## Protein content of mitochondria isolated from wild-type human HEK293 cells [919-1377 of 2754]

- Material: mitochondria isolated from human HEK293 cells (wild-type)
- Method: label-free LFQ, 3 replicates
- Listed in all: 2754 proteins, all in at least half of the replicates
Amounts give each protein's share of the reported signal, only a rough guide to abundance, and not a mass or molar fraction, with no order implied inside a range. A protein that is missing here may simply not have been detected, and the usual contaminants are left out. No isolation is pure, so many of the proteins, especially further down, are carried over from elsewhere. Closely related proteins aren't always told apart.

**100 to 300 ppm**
ABHD11 (sn-1-specific diacylglycerol lipase ABHD11); ACSL1 (Long-chain-fatty-acid--CoA ligase 1); ADD1 (Alpha-adducin); ADSL (Adenylosuccinate lyase); AKAP12 (A-kinase anchor protein 12); ANKLE2 (Ankyrin repeat and LEM domain-containing protein 2); ANXA6 (Annexin A6); AP2A2 (AP-2 complex subunit alpha-2); APOOL (MICOS complex subunit MIC27); APP (Amyloid-beta precursor protein); ARL6IP5 (PRA1 family protein 3); ASPH (Aspartyl/asparaginyl beta-hydroxylase); ATAD3B (ATPase family AAA domain-containing protein 3B); ATIC (Bifunctional purine biosynthesis protein ATIC); ATL2 (Atlastin-2); ATP2B4 (Plasma membrane calcium-transporting ATPase 4); ATP6AP1 (V-type proton ATPase subunit S1); ATP6AP2 (Renin receptor); AUP1 (Lipid droplet-regulating VLDL assembly factor AUP1); BAG2 (BAG family molecular chaperone regulator 2); BCS1L (Mitochondrial chaperone BCS1); BPHL (Serine hydrolase BPHL); BPNT2 (Golgi-resident adenosine 3',5'-bisphosphate 3'-phosphatase); CACYBP (Calcyclin-binding protein); CAPZB (F-actin-capping protein subunit beta); CD44 (CD44 antigen); CDK5RAP1 (Mitochondrial tRNA methylthiotransferase CDK5RAP1); CERS2 (Ceramide synthase 2); CLCC1 (Chloride channel CLIC-like protein 1).
CLPTM1L (Lipid scramblase CLPTM1L); CMC1 (COX assembly mitochondrial protein homolog); COQ5 (2-methoxy-6-polyprenyl-1,4-benzoquinol methylase, mitochondrial); COQ7 (NADPH-dependent 3-demethoxyubiquinone 3-hydroxylase, mitochondrial); COQ8B (Atypical kinase COQ8B, mitochondrial); CPNE3 (Copine-3); CSDE1 (Cold shock domain-containing protein E1); CTTN (Src substrate cortactin); CXADR (Coxsackievirus and adenovirus receptor); DAD1 (Dolichyl-diphosphooligosaccharide--protein glycosyltransferase subunit DAD1); DCXR (L-xylulose reductase); DDX1 (ATP-dependent RNA helicase DDX1); DDX17 (Probable ATP-dependent RNA helicase DDX17); DDX39B (Spliceosome RNA helicase DDX39B); DEGS1 (Sphingolipid delta(4)-desaturase DES1); DHTKD1 (2-oxoadipate dehydrogenase complex component E1); DNAJA1 (DnaJ homolog subfamily A member 1); DNAJC10 (DnaJ homolog subfamily C member 10); DNAJC19 (Mitochondrial import inner membrane translocase subunit TIM14); DNAJC3 (DnaJ homolog subfamily C member 3); DNASE2 (Deoxyribonuclease-2-alpha); DNM2 (Dynamin-2); DOCK7 (Dedicator of cytokinesis protein 7); DYNC1LI1 (Cytoplasmic dynein 1 light intermediate chain 1); EARS2 (Nondiscriminating glutamyl-tRNA synthetase EARS2, mitochondrial); EBP (3-beta-hydroxysteroid-Delta(8),Delta(7)-isomerase); ECHDC1 (Ethylmalonyl-CoA decarboxylase); EEF1D (Elongation factor 1-delta); EFNB1 (Ephrin-B1).
EIF3A (Eukaryotic translation initiation factor 3 subunit A); EIF3B (Eukaryotic translation initiation factor 3 subunit B); EIF3C/EIF3CL (Eukaryotic translation initiation factor 3 subunit C); EMC2 (ER membrane protein complex subunit 2); EMC3 (ER membrane protein complex subunit 3); EMC7 (Endoplasmic reticulum membrane protein complex subunit 7); EMC8 (ER membrane protein complex subunit 8); ENPP1 (Ectonucleotide pyrophosphatase/phosphodiesterase family member 1); EXD2 (Exonuclease 3'-5' domain-containing protein 2); FAR1 (Fatty acyl-CoA reductase 1); FARP1 (FERM, ARHGEF and pleckstrin domain-containing protein 1); FARSB (Phenylalanine--tRNA ligase beta subunit); FBL (rRNA 2'-O-methyltransferase fibrillarin); FEN1 (Flap endonuclease 1); FKBP11 (Peptidyl-prolyl cis-trans isomerase FKBP11); FKBP4 (Peptidyl-prolyl cis-trans isomerase FKBP4); FTH1 (Ferritin heavy chain); FUS (RNA-binding protein FUS); GAA (Lysosomal alpha-glucosidase); GART (Trifunctional purine biosynthetic protein adenosine-3); GATB (Glutamyl-tRNA(Gln) amidotransferase subunit B, mitochondrial); GBA1 (Lysosomal acid glucosylceramidase); GFM2 (Ribosome-releasing factor 2, mitochondrial); GK2 (Glycerol kinase 2); GLB1 (Beta-galactosidase); GNA11 (Guanine nucleotide-binding protein subunit alpha-11); GNA13 (Guanine nucleotide-binding protein subunit alpha-13); GNPAT (Dihydroxyacetone phosphate acyltransferase); GNS (N-acetylglucosamine-6-sulfatase).
GOLGA5 (Golgin subfamily A member 5); GOLIM4 (Golgi integral membrane protein 4); GRAMD1A (Protein Aster-A); GRN (Progranulin); GRPEL2 (GrpE protein homolog 2, mitochondrial); GTPBP3 (5-taurinomethyluridine-[tRNA] synthase subunit GTPB3, mitochondrial); HDHD3 (Haloacid dehalogenase-like hydrolase domain-containing protein 3); HINT1 (Adenosine 5'-monophosphoramidase HINT1); HMGB2 (High mobility group protein B2); HPRT1 (Hypoxanthine-guanine phosphoribosyltransferase); ILF2 (Interleukin enhancer-binding factor 2); ISCU (Iron-sulfur cluster assembly enzyme ISCU); KIAA2013 (Uncharacterized protein KIAA2013); KRAS (GTPase KRas); KRT19 (Keratin, type I cytoskeletal 19); L2HGDH (L-2-hydroxyglutarate dehydrogenase, mitochondrial); LAMTOR5 (Ragulator complex protein LAMTOR5); LARS1 (Leucine--tRNA ligase, cytoplasmic); LCLAT1 (Lysocardiolipin acyltransferase 1); LIN7A (Protein lin-7 homolog A); LPCAT1 (Lysophosphatidylcholine acyltransferase 1); MACROH2A1 (Core histone macro-H2A.1); MAP1B (Microtubule-associated protein 1B); MARCHF5 (E3 ubiquitin-protein ligase MARCHF5); MCCC1 (Methylcrotonoyl-CoA carboxylase subunit alpha, mitochondrial); MCU (Calcium uniporter protein, mitochondrial); MESD (LRP chaperone MESD); MFF (Mitochondrial fission factor); MFN1 (Mitofusin-1).
MGME1 (Mitochondrial genome maintenance exonuclease 1); MGST3 (Glutathione S-transferase 3, mitochondrial); MICU1 (Calcium uptake protein 1, mitochondrial); MKI67 (Proliferation marker protein Ki-67); MPDU1 (Mannose-P-dolichol utilization defect 1 protein); MPP7 (MAGUK p55 subfamily member 7); MPZL1 (Myelin protein zero-like protein 1); MRPL14 (Large ribosomal subunit protein uL14m); MRPL18 (Large ribosomal subunit protein uL18m); MRPL2 (Large ribosomal subunit protein uL2m); MRPL20 (Large ribosomal subunit protein bL20m); MRPL23 (Large ribosomal subunit protein uL23m); MRPL27 (Large ribosomal subunit protein bL27m); MRPL30 (Large ribosomal subunit protein uL30m); MRPL34 (Large ribosomal subunit protein bL34m); MRPL51 (Large ribosomal subunit protein mL51); MRPL54 (Large ribosomal subunit protein mL54); MRPL57 (Large ribosomal subunit protein mL63); MRPS10 (Small ribosomal subunit protein uS10m); MRPS11 (Small ribosomal subunit protein uS11m); MRPS12 (Small ribosomal subunit protein uS12m); MTARC1 (Mitochondrial amidoxime-reducing component 1); NACA (Nascent polypeptide-associated complex subunit alpha); NAPA (Alpha-soluble NSF attachment protein); NCAM1 (Neural cell adhesion molecule 1); NCR3LG1 (Natural cytotoxicity triggering receptor 3 ligand 1); NDC1 (Nucleoporin NDC1); NDUFA12 (NADH dehydrogenase [ubiquinone] 1 alpha subcomplex subunit 12); NDUFA2 (NADH dehydrogenase [ubiquinone] 1 alpha subcomplex subunit 2).
NDUFA3 (NADH dehydrogenase [ubiquinone] 1 alpha subcomplex subunit 3); NDUFA6 (NADH dehydrogenase [ubiquinone] 1 alpha subcomplex subunit 6); NDUFAF7 (Protein arginine methyltransferase NDUFAF7, mitochondrial); NDUFB1 (NADH dehydrogenase [ubiquinone] 1 beta subcomplex subunit 1); NDUFB3 (NADH dehydrogenase [ubiquinone] 1 beta subcomplex subunit 3); NDUFB4 (NADH dehydrogenase [ubiquinone] 1 beta subcomplex subunit 4); NDUFB8 (NADH dehydrogenase [ubiquinone] 1 beta subcomplex subunit 8, mitochondrial); NDUFC2/NDUFC2-KCTD14 (NADH dehydrogenase [ubiquinone] 1 subunit C2); NECTIN2 (Nectin-2); NIPSNAP3A (Protein NipSnap homolog 3A); NOA1 (Nitric oxide-associated protein 1); NOTCH2 (Neurogenic locus notch homolog protein 2); NPC1 (NPC intracellular cholesterol transporter 1); NPEPPS (Puromycin-sensitive aminopeptidase); NUBPL (Iron-sulfur cluster transfer protein NUBPL); NUP214 (Nuclear pore complex protein Nup214); NUP62 (Nuclear pore glycoprotein p62); NUP98 (Nuclear pore complex protein Nup98-Nup96); OSBP (Oxysterol-binding protein 1); PCCB (Propionyl-CoA carboxylase beta chain, mitochondrial); PCNA (Proliferating cell nuclear antigen); PDCD5 (Programmed cell death protein 5); PDCD6IP (Programmed cell death 6-interacting protein); PDK1 ([Pyruvate dehydrogenase (acetyl-transferring)] kinase isozyme 1, mitochondrial); PDK3 ([Pyruvate dehydrogenase (acetyl-transferring)] kinase isozyme 3, mitochondrial); PI4K2A (Phosphatidylinositol 4-kinase type 2-alpha); PKN2 (Serine/threonine-protein kinase N2); PKP2 (Plakophilin-2); PON2 (Serum paraoxonase/arylesterase 2).
PRCP (Lysosomal Pro-X carboxypeptidase); PREB (Guanine nucleotide-exchange factor SEC12); PRORP (Mitochondrial ribonuclease P catalytic subunit); PTCD1 (Pentatricopeptide repeat-containing protein 1, mitochondrial); QARS1 (Glutamine--tRNA ligase); QRSL1 (Glutamyl-tRNA(Gln) amidotransferase subunit A, mitochondrial); RAB18 (Ras-related protein Rab-18); RAB35 (Ras-related protein Rab-35); RAB9A (Ras-related protein Rab-9A); RAE1 (mRNA export factor RAE1); RALA (Ras-related protein Ral-A); RALB (Ras-related protein Ral-B); RAP2C (Ras-related protein Rap-2c); RARS1 (Arginine--tRNA ligase, cytoplasmic); RBM3 (RNA-binding protein 3); RBMX (RNA-binding motif protein, X chromosome); RCC2 (Protein RCC2); RDH11 (Retinol dehydrogenase 11); RDH13 (Retinol dehydrogenase 13); RHOG (Rho-related GTP-binding protein RhoG); RMDN1 (Regulator of microtubule dynamics protein 1); RP2 (Protein XRP2); RPL13A/RPL13AP3 (Large ribosomal subunit protein uL13); RPL30 (Large ribosomal subunit protein eL30); RPL36 (Large ribosomal subunit protein eL36); RPS11 (Small ribosomal subunit protein uS17); RPS13 (Small ribosomal subunit protein uS15); RPS15A (Small ribosomal subunit protein uS8); RPS23 (Small ribosomal subunit protein uS12).
RTCB (RNA-splicing ligase RtcB homolog); RTN3 (Reticulon-3); RTN4IP1 (NAD(P)H oxidoreductase RTN4IP1, mitochondrial); RTRAF (RNA transcription, translation and transport factor protein); SCCPDH (Saccharopine dehydrogenase-like oxidoreductase); SDF2L1 (Stromal cell-derived factor 2-like protein 1); SDHC (Succinate dehydrogenase cytochrome b560 subunit, mitochondrial); SEC11A (Signal peptidase complex catalytic subunit SEC11A); SEC62 (Translocation protein SEC62); SEPTIN2 (Septin-2); SEPTIN7 (Septin-7); SKP1 (S-phase kinase-associated protein 1); SLC25A12 (Electrogenic aspartate/glutamate antiporter SLC25A12, mitochondrial); SLC29A1 (Equilibrative nucleoside transporter 1); SLC4A2 (Anion exchange protein 2); SLC4A7 (Sodium bicarbonate cotransporter 3); SLC7A5 (Large neutral amino acids transporter small subunit 1); SMC1A (Structural maintenance of chromosomes protein 1A); SMC3 (Structural maintenance of chromosomes protein 3); SNTB2 (Beta-2-syntrophin); SPCS2 (Signal peptidase complex subunit 2); SPTLC1 (Serine palmitoyltransferase 1); SRPK1 (SRSF protein kinase 1); ST13/ST13P5/ST13P4 (Hsc70-interacting protein); STIM1 (Stromal interaction molecule 1); STMN1 (Stathmin); STT3B (Dolichyl-diphosphooligosaccharide--protein glycosyltransferase subunit STT3B); STUB1 (E3 ubiquitin-protein ligase CHIP); STX12 (Syntaxin-12).
STX4 (Syntaxin-4); SYNJ2BP (Synaptojanin-2-binding protein); TARS1 (Threonine--tRNA ligase 1, cytoplasmic); TBCA (Tubulin-specific chaperone A); TBL2 (Transducin beta-like protein 2); TCOF1 (Treacle protein); TDRKH (Tudor and KH domain-containing protein); TFB2M (Dimethyladenosine transferase 2, mitochondrial); THNSL1 (Threonine synthase-like 1); TICAM2/TMED7 (TIR domain-containing adapter molecule 2); TIMM17B (Mitochondrial import inner membrane translocase subunit Tim17-B); TIMM21 (Mitochondrial import inner membrane translocase subunit Tim21); TIMM29 (Mitochondrial import inner membrane translocase subunit Tim29); TLN1 (Talin-1); TMED1 (Transmembrane emp24 domain-containing protein 1); TMED5 (Transmembrane emp24 domain-containing protein 5); TMEM205 (Transmembrane protein 205); TMEM214 (Transmembrane protein 214); TMEM65 (Transmembrane protein 65); TMF1 (TATA element modulatory factor); TMX2 (Thioredoxin-related transmembrane protein 2); TOMM5 (Mitochondrial import receptor subunit TOM5 homolog); TOMM7 (Mitochondrial import receptor subunit TOM7 homolog); TOP1 (DNA topoisomerase 1); TOP2A (DNA topoisomerase 2-alpha); TOR1AIP1 (Torsin-1A-interacting protein 1); TRABD (TraB domain-containing protein); TRMU (Mitochondrial tRNA-specific 2-thiouridylase 1); TUBB8 (Tubulin beta-8 chain).
U2AF2 (Splicing factor U2AF 65 kDa subunit); UBE2I (SUMO-conjugating enzyme UBC9); UBE2N/UBE2NL (Ubiquitin-conjugating enzyme E2 N); VAMP8 (Vesicle-associated membrane protein 8); VARS1 (Valine--tRNA ligase); VARS2 (Valine--tRNA ligase, mitochondrial); VCL (Vinculin); WDR6 (tRNA (34-2'-O)-methyltransferase regulator WDR6); YARS1 (Tyrosine--tRNA ligase, cytoplasmic).

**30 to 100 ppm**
ACAA1 (3-ketoacyl-CoA thiolase, peroxisomal); ACOX1 (Peroxisomal acyl-coenzyme A oxidase 1); ACSS1 (Acetyl-coenzyme A synthetase 2-like, mitochondrial); ADAM10 (Disintegrin and metalloproteinase domain-containing protein 10); ADGRL2 (Adhesion G protein-coupled receptor L2); ADPGK (ADP-dependent glucokinase); AIMP1 (Aminoacyl tRNA synthase complex-interacting multifunctional protein 1); AIMP2 (Aminoacyl tRNA synthase complex-interacting multifunctional protein 2); AKR7A2 (Aflatoxin B1 aldehyde reductase member 2); ALG1 (Chitobiosyldiphosphodolichol beta-mannosyltransferase); ALYREF (THO complex subunit 4); ANXA11 (Annexin A11); ANXA5 (Annexin A5); APEX1 (DNA repair nuclease/redox regulator APEX1); ARF5 (ADP-ribosylation factor 5); ASAH1 (Acid ceramidase); ATP11C (Phospholipid-transporting ATPase IG); ATP13A1 (Endoplasmic reticulum transmembrane helix translocase); ATP5F1EP2/ATP5F1E (ATP synthase subunit epsilon-like protein, mitochondrial); ATP6V0A1 (V-type proton ATPase 116 kDa subunit a 1); ATP6V1E1/ATP6V1E2 (V-type proton ATPase subunit E 1); ATP6V1F (V-type proton ATPase subunit F); ATXN2L (Ataxin-2-like protein); B4GAT1 (Beta-1,4-glucuronyltransferase 1).
BRI3BP (BRI3-binding protein); CAND1 (Cullin-associated NEDD8-dissociated protein 1); CAPRIN1 (Caprin-1); CD55 (Complement decay-accelerating factor); CDC42BPA (Serine/threonine-protein kinase MRCK alpha); CHCHD6 (MICOS complex subunit MIC25); CHID1 (Chitinase domain-containing protein 1); CHP1 (Calcineurin B homologous protein 1); CKAP5 (Cytoskeleton-associated protein 5); CLTA (Clathrin light chain A); CNNM3 (Metal transporter CNNM3); COA1 (Cytochrome c oxidase assembly factor 1 homolog); COMTD1 (Catechol O-methyltransferase domain-containing protein 1); COPA (Coatomer subunit alpha); COQ3 (Ubiquinone biosynthesis O-methyltransferase, mitochondrial); COX11 (Cytochrome c oxidase assembly protein COX11, mitochondrial); CUTA (Protein CutA); CYFIP2 (Cytoplasmic FMR1-interacting protein 2); DAG1 (Dystroglycan 1); DDT/DDTL (D-dopachrome decarboxylase); DDX6 (Probable ATP-dependent RNA helicase DDX6); DIAPH1 (Protein diaphanous homolog 1); DPM1 (Dolichol-phosphate mannosyltransferase subunit 1); DSC2 (Desmocollin-2).
DTYMK (Thymidylate kinase); DUT (Deoxyuridine 5'-triphosphate nucleotidohydrolase, mitochondrial); EFNB2 (Ephrin-B2); EIF1AX/EIF1AY (Eukaryotic translation initiation factor 1A, X-chromosomal); EIF2S3/EIF2S3B (Eukaryotic translation initiation factor 2 subunit 3); EIF3E (Eukaryotic translation initiation factor 3 subunit E); EIF3F (Eukaryotic translation initiation factor 3 subunit F); EIF3G (Eukaryotic translation initiation factor 3 subunit G); EIF3I (Eukaryotic translation initiation factor 3 subunit I); EIF3L (Eukaryotic translation initiation factor 3 subunit L); EIF4A3 (Eukaryotic initiation factor 4A-III); EIF4G2 (Eukaryotic translation initiation factor 4 gamma 2); EMC4 (ER membrane protein complex subunit 4); ENAH (Protein enabled homolog); ETF1 (Eukaryotic peptide chain release factor subunit 1); FABP5 (Fatty acid-binding protein 5); FAHD2A (Oxaloacetate tautomerase FAHD2A, mitochondrial); FARSA (Phenylalanine--tRNA ligase alpha subunit); FBN2 (Fibrillin-2); FLAD1 (FAD synthase); FTL (Ferritin light chain); FUBP1 (Far upstream element-binding protein 1); GALNT3 (Polypeptide N-acetylgalactosaminyltransferase 3); GOSR1 (Golgi SNAP receptor complex member 1).
GRHPR (Glyoxylate reductase/hydroxypyruvate reductase); GUF1 (Translation factor GUF1, mitochondrial); HAGH (Hydroxyacylglutathione hydrolase, mitochondrial); HEBP1 (Heme-binding protein 1); HMGB3 (High mobility group protein B3); HNRNPA0 (Heterogeneous nuclear ribonucleoprotein A0); HNRNPR (Heterogeneous nuclear ribonucleoprotein R); HS2ST1 (Heparan sulfate 2-O-sulfotransferase 1); HSCB (Iron-sulfur cluster co-chaperone protein HscB); HTRA2 (Serine protease HTRA2, mitochondrial); IGF2R (Cation-independent mannose-6-phosphate receptor); IMPDH2 (Inosine-5'-monophosphate dehydrogenase 2); ITGA2 (Integrin alpha-2); LARP1 (La-related protein 1); LGALS3 (Galectin-3); LYN (Tyrosine-protein kinase Lyn); LYPLA1 (Acyl-protein thioesterase 1); M6PR (Cation-dependent mannose-6-phosphate receptor); MALSU1 (Mitochondrial assembly of ribosomal large subunit protein 1); MAP4 (Microtubule-associated protein 4); MAPRE1 (Microtubule-associated protein RP/EB family member 1); MBLAC2 (Acyl-coenzyme A thioesterase MBLAC2); MDH1 (Malate dehydrogenase, cytoplasmic); MICU2 (Calcium uptake protein 2, mitochondrial).
MIF (Macrophage migration inhibitory factor); MPC2 (Mitochondrial pyruvate carrier 2); MRPL22 (Large ribosomal subunit protein uL22m); MRPL35 (Large ribosomal subunit protein bL35m); MRPL42 (Large ribosomal subunit protein mL42); MRPS14 (Small ribosomal subunit protein uS14m); MRPS15 (Small ribosomal subunit protein uS15m); MRPS33 (Small ribosomal subunit protein mS33); MT-ATP6 (ATP synthase F(0) complex subunit a); MTCH1 (Mitochondrial carrier homolog 1); MTIF2 (Translation initiation factor IF-2, mitochondrial); MTX3 (Metaxin-3); MUL1 (Mitochondrial ubiquitin ligase activator of NFKB 1); MYBBP1A (Myb-binding protein 1A); NARS2 (Asparaginyl-tRNA synthetase); NDRG1 (Protein NDRG1); NDUFB5 (NADH dehydrogenase [ubiquinone] 1 beta subcomplex subunit 5, mitochondrial); NDUFB6 (NADH dehydrogenase [ubiquinone] 1 beta subcomplex subunit 6); NDUFS4 (NADH dehydrogenase [ubiquinone] iron-sulfur protein 4, mitochondrial); NHERF2 (Na(+)/H(+) exchange regulatory cofactor NHE-RF2); NME4 (Nucleoside diphosphate kinase, mitochondrial); NOLC1 (Nucleolar and coiled-body phosphoprotein 1); NSUN4 (5-cytosine rRNA methyltransferase NSUN4); NTPCR (Cancer-related nucleoside-triphosphatase).
NUDC (Nuclear migration protein nudC); NUP133 (Nuclear pore complex protein Nup133); P4HA2 (Prolyl 4-hydroxylase subunit alpha-2); PABPC4 (Polyadenylate-binding protein 4); PCK2 (Phosphoenolpyruvate carboxykinase [GTP], mitochondrial); PCYOX1 (Prenylcysteine oxidase 1); PDF (Peptide deformylase, mitochondrial); PIK3R1 (Phosphatidylinositol 3-kinase regulatory subunit alpha); PISD (Phosphatidylserine decarboxylase proenzyme, mitochondrial); PLBD2 (Putative phospholipase B-like 2); PLOD2 (Procollagen-lysine,2-oxoglutarate 5-dioxygenase 2); PLOD3 (Multifunctional procollagen lysine hydroxylase and glycosyltransferase LH3); PODXL (Podocalyxin); POFUT1 (GDP-fucose protein O-fucosyltransferase 1); POGLUT2 (Protein O-glucosyltransferase 2); POLG (DNA polymerase subunit gamma-1); POMK (Protein O-mannose kinase); PRRC2C (Protein PRRC2C); PSMA5 (Proteasome subunit alpha type-5); PTMA (Prothymosin alpha); PTP4A2 (Protein tyrosine phosphatase type IVA 2); PVR (Poliovirus receptor); PYCR1 (Pyrroline-5-carboxylate reductase 1, mitochondrial); RAD50 (DNA repair protein RAD50).
RBBP7 (Histone-binding protein RBBP7); RCC1 (Regulator of chromosome condensation); RDH14 (Retinol dehydrogenase 14); RIDA (2-iminobutanoate/2-iminopropanoate deaminase); RPL32 (Large ribosomal subunit protein eL32); RPL35 (Large ribosomal subunit protein uL29); RPUSD3 (Mitochondrial mRNA pseudouridine synthase RPUSD3); RUVBL1 (RuvB-like 1); SCPEP1 (Retinoid-inducible serine carboxypeptidase); SEPTIN11 (Septin-11); SIGMAR1 (Sigma non-opioid intracellular receptor 1); SLC1A3 (Excitatory amino acid transporter 1); SLC25A19 (Mitochondrial thiamine pyrophosphate carrier); SLC25A22 (Mitochondrial glutamate carrier 1); SLC27A2 (Long-chain fatty acid transport protein 2); SLC27A4 (Long-chain fatty acid transport protein 4); SLC38A1 (Sodium-coupled neutral amino acid symporter 1); SLC5A6 (Sodium-dependent multivitamin transporter); SMC4 (Structural maintenance of chromosomes protein 4); SMIM12 (Small integral membrane protein 12); SMIM8 (Small integral membrane protein 8); SMPD4 (Sphingomyelin phosphodiesterase 4); SRP14 (Signal recognition particle 14 kDa protein); SSB (Lupus La protein).
STAU1 (Double-stranded RNA-binding protein Staufen homolog 1); SUMO2/SUMO4 (Small ubiquitin-related modifier 2); SYPL1 (Synaptophysin-like protein 1); THEM4 (Acyl-coenzyme A thioesterase THEM4); TM9SF4 (Transmembrane 9 superfamily member 4); TMEM109 (Voltage-gated monoatomic cation channel TMEM109); TMEM165 (Putative divalent cation/proton antiporter TMEM165); TMEM30A (Cell cycle control protein 50A); TMEM33 (Transmembrane protein 33); TMX3 (Protein disulfide-isomerase TMX3); TPBG (Trophoblast glycoprotein); U2AF1 (Splicing factor U2AF 35 kDa subunit); UBAP2L (Ubiquitin-associated protein 2-like); UBE2L3/UBE2L5 (Ubiquitin-conjugating enzyme E2 L3); UPF1 (Regulator of nonsense transcripts 1); UQCC1 (Ubiquinol-cytochrome c reductase complex assembly factor 1); UQCC6 (Ubiquinol-cytochrome c reductase complex assembly factor 6); UQCR10 (Cytochrome b-c1 complex subunit 9); VPS35 (Vacuolar protein sorting-associated protein 35); YBEY (Endoribonuclease YbeY); ZC3HAV1 (Zinc finger CCCH-type antiviral protein 1).